Title: Dnajb1, DnaJ homolog subfamily B member 1 in Mus musculus (entries 1 to 152 of 305)

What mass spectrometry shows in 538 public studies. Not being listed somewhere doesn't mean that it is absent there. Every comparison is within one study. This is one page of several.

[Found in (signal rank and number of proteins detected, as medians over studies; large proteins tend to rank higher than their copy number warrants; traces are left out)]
  blood myeloid cells — rank 280 of 6000 (1 study)
  E0771 cells — rank 440 of 6000 (1 study)
  reticulocytes — rank 330 of 2000 (1 study)
  paw skin — rank 860 of 6900 (2 studies, 390 to 1300)
  round spermatids — rank 860 of 6100 (2 studies, 780 to 940)
  induced regulatory T cells — rank 680 of 3800 (1 study)
  MutuDC cells — rank 970 of 6400 (1 study)
  podocytes — rank 1000 of 7400 (1 study)
  Neuro-2a cells — rank 1000 of 6900 (3 studies, 1000 to 1500)
  thymus — rank 1200 of 7800 (3 studies, 980 to 1700)
  B16 cells — rank 1000 of 5600 (1 study)
  lens — rank 750 of 3100 (2 studies, 740 to 760)
  tendon — rank 660 of 2300 (1 study)
  LLC cells — rank 1000 of 5500 (1 study)
  testis — rank 1000 of 5500 (8 studies, middle half 790 to 1600)
  naive CD8+ T cells — rank 980 of 4700 (2 studies, 750 to 1200)
  pancreatic cancer organoids — rank 1000 of 5100 (1 study)
  T cells — rank 1000 of 5100 (4 studies, 680 to 1500)
  femur — rank 1100 of 6200 (1 study)
  lymph node T cells — rank 1200 of 7000 (1 study)
  preCFU-E bone marrow progenitors — rank 990 of 4400 (1 study)
  CD8+ T cells — rank 1200 of 6500 (15 studies, middle half 1100 to 1300)
  pluripotent stem cells — rank 1300 of 7000 (1 study)
  spinal cord stem cell cultures — rank 1100 of 4900 (1 study)
  CD4+ T cells — rank 1200 of 6100 (9 studies, middle half 910 to 1400)
  bone marrow — rank 1200 of 6200 (3 studies, 920 to 1700)
  Th17 cells — rank 1100 of 4600 (2 studies, 770 to 1400)
  lung fibroblasts — rank 1300 of 7100 (1 study)
  NSC-34 cells — rank 1300 of 6300 (1 study)
  spleen T cells — rank 930 of 3300 (1 study)
  preMegE bone marrow progenitors — rank 1100 of 4200 (1 study)
  activated splenocytes — rank 1200 of 5000 (1 study)
  pelvis — rank 1300 of 6100 (1 study)
  bone marrow inflammatory monocytes — rank 1400 of 6700 (1 study)
  thalamus — rank 1600 of 8800 (1 study)
  lineage-negative bone marrow cells — rank 1100 of 4000 (1 study)
  peripheral nerve — rank 940 of 2900 (1 study)
  lung adenocarcinoma cells — rank 1300 of 5500 (1 study)
  B16-F10 cells — rank 1500 of 7400 (1 study)
  intestinal crypts — rank 1200 of 4100 (1 study)
  blood progenitor cells — rank 1700 of 8300 (1 study)
  forearm bone — rank 1500 of 6400 (1 study)
  fibroblasts — rank 1500 of 6400 (2 studies, 1300 to 1600)
  dorsal root ganglion — rank 1700 of 8800 (2 studies, 830 to 2600)
  bone marrow pro/pre-B cells — rank 1200 of 4200 (1 study)
  posterior presomitic mesoderm — rank 1600 of 7400 (1 study)
  morula — rank 1200 of 4300 (2 studies, 1200 to 1300)
  CLU177 cells — rank 1200 of 4100 (1 study)
  neocortex — rank 1400 of 5100 (1 study)
  bone marrow monocytes — rank 1200 of 4100 (1 study)
  γδT17 cells — rank 1500 of 6100 (1 study)
  forebrain excitatory neurons — rank 1300 of 4700 (1 study)
  MH22a cells — rank 1500 of 6300 (1 study)
  tenocytes — rank 1500 of 6200 (1 study)
  ML-1 cells — rank 1600 of 7000 (1 study)
  sciatic nerve — rank 1600 of 6400 (5 studies, 940 to 2300)
  C2C12 cells — rank 1600 of 6100 (2 studies, 1400 to 1800)
  cytotoxic T cells — rank 1600 of 6600 (5 studies, 1400 to 1900)
  hematopoietic progenitor cells — rank 1700 of 6600 (1 study)
  blastocyst — rank 1300 of 4300 (4 studies, 1300 to 2000)
  somites — rank 1800 of 7500 (1 study)
  forebrain — rank 1800 of 7600 (1 study)
  midbrain — rank 1500 of 5100 (1 study)
  spermatogonia — rank 1600 of 5900 (2 studies, 1400 to 1800)
  neuroblastoma tumor — rank 1900 of 8200 (2 studies, 1800 to 2000)
  T-cell blasts — rank 1400 of 4100 (1 study)
  spinal cord neural stem cells — rank 1500 of 5400 (1 study)
  retinal progenitor cells — rank 1500 of 4700 (1 study)
  NIH-3T3 cells — rank 1500 of 4900 (7 studies, 1100 to 2200)
  naive CD4+ T cells — rank 1300 of 3500 (4 studies, 600 to 2400)
  colon — rank 1800 of 7500 (5 studies, 1600 to 3400)
  anterior presomitic mesoderm — rank 1900 of 7500 (1 study)
  hepatoma cells — rank 2000 of 8600 (1 study)
  mammary tumor cells — rank 1100 of 2700 (1 study)
  B cells — rank 1700 of 6000 (3 studies, 840 to 1800)
  pancreatic cancer cells — rank 1800 of 7100 (1 study)
  spleen B cells — rank 1700 of 5900 (2 studies, 1500 to 1800)
  type II pneumocytes — rank 870 of 1600 (1 study)
  MPC3 cells — rank 1100 of 2500 (1 study)
  neural retina — rank 1700 of 6200 (2 studies, 1500 to 2000)
  natural killer cells — rank 1500 of 4600 (2 studies, 1400 to 1500)
  J774A.1 cells — rank 1700 of 5900 (1 study)
  thoracic aorta — rank 2000 of 7900 (1 study)
  small cell lung cancer cells — rank 1700 of 5700 (1 study)
  preosteoclasts — rank 1700 of 5600 (1 study)
  CGR8 cells — rank 1700 of 6000 (1 study)
  skin — rank 1100 of 2600 (3 studies, 1100 to 1800)
  cultured hippocampal neurons — rank 1500 of 4400 (1 study)
  KPK cells — rank 1400 of 3700 (1 study)
  liver sinusoidal endothelial cells — rank 1800 of 6500 (1 study)
  cortical astrocytes — rank 1800 of 6500 (1 study)
  head — rank 1700 of 5800 (1 study)
  8-cell embryo — rank 1400 of 3900 (2 studies)
  embryonic fibroblasts — rank 1700 of 5300 (24 studies, middle half 1100 to 1800)
  spleen — rank 1800 of 6300 (12 studies, middle half 1100 to 2100)
  late 1-cell embryo — rank 1700 of 5200 (2 studies, 1400 to 2000)
  embryonic stem cells — rank 1600 of 5000 (25 studies, middle half 1400 to 1900)
  activated CD4+ T cells — rank 1600 of 4600 (2 studies, 1200 to 2000)
  leukemia stem cells — rank 1800 of 6100 (2 studies, 1500 to 2200)
  4-cell embryo — rank 1400 of 3600 (2 studies)
  oocytes — rank 1400 of 3600 (5 studies, 700 to 3200)
  MEF cells — rank 1700 of 5100 (1 study)
  activated B cells — rank 2100 of 7800 (2 studies, 1900 to 2300)
  BMA3.1A7 cells — rank 1800 of 5500 (1 study)
  late 2-cell embryo — rank 1800 of 5200 (2 studies, 1300 to 2200)
  Hepa 1-6 cells — rank 1900 of 6100 (2 studies, 1300 to 2600)
  stomach — rank 2200 of 7700 (3 studies, 2000 to 2800)
  skin fibroblasts — rank 1800 of 5400 (1 study)
  cardiac outflow tract — rank 2000 of 6200 (1 study)
  intestine — rank 2200 of 7600 (3 studies, 1800 to 3500)
  C2C12 myotubes — rank 1800 of 5400 (2 studies, 1500 to 2200)
  prefrontal cortex — rank 1900 of 5600 (4 studies, 1400 to 2300)
  Pfa1 cells — rank 1600 of 4100 (1 study)
  embryonic cerebral cortex — rank 2000 of 6200 (2 studies, 1700 to 2300)
  MII oocytes — rank 1800 of 5200 (2 studies, 1500 to 2200)
  jejunum — rank 2100 of 6700 (2 studies, 2000 to 2200)
  Hoxb8 progenitor cells — rank 1800 of 4800 (1 study)
  blood basophils — rank 1600 of 3700 (1 study)
  muscle stem cells — rank 2000 of 5900 (2 studies, 1900 to 2100)
  bone marrow-derived macrophages — rank 2000 of 6200 (7 studies, 1200 to 2900)
  brain — rank 2000 of 5800 (35 studies, middle half 1600 to 2400)
  muscle satellite cells — rank 1400 of 2700 (1 study)
  immortalized bone marrow-derived macrophages — rank 1800 of 4800 (4 studies, 1400 to 2200)
  activated T cells — rank 1300 of 2300 (1 study)
  colon epithelial cells — rank 2000 of 5800 (4 studies, 1200 to 2800)
  intestinal organoids — rank 2000 of 5300 (2 studies, 1500 to 2400)
  large intestine — rank 2300 of 7300 (1 study)
  olfactory bulb — rank 2000 of 5200 (2 studies, 1900 to 2000)
  intestinal epithelial cells — rank 2300 of 7300 (1 study)
  marginal zone B cells — rank 1900 of 4900 (1 study)
  splenic marginal zone B cells — rank 1900 of 4900 (1 study)
  cerebral cortex — rank 1900 of 5000 (13 studies, middle half 1400 to 2100)
  mast cells — rank 2200 of 6600 (1 study)
  lung tumor — rank 2000 of 5000 (2 studies, 1600 to 2300)
  cerebellum — rank 2200 of 6000 (7 studies, 1400 to 4400)
  embryo head — rank 2400 of 7400 (1 study)
  Pfa1 embryonic fibroblasts — rank 1500 of 2800 (1 study)
  1-cell embryo — rank 1400 of 2500 (1 study)
  GT1-7 cells — rank 1700 of 3700 (1 study)
  spermatocytes — rank 2300 of 7000 (1 study)
  gonadal adipose tissue — rank 2300 of 6400 (1 study)
  microglia — rank 2200 of 6100 (8 studies, middle half 2000 to 2800)
  pre-B cells — rank 1600 of 3000 (2 studies, 1400 to 1700)
  glomeruli — rank 2800 of 9700 (1 study)
  Ba/F3 cells — rank 2000 of 4900 (3 studies, 1500 to 2200)
  Th2 cells — rank 2400 of 7200 (2 studies, 1400 to 3500)
  mIMCD-3 cells — rank 2000 of 5100 (2 studies)
  splenic red pulp macrophages — rank 2300 of 6400 (1 study)
  NCU10K cells — rank 1700 of 3600 (1 study)
  pancreatic islets — rank 2400 of 7200 (4 studies, 2000 to 2800)
  retina — rank 1900 of 4500 (10 studies, middle half 1600 to 2300)
  iKras PDAC cells — rank 2100 of 5100 (1 study)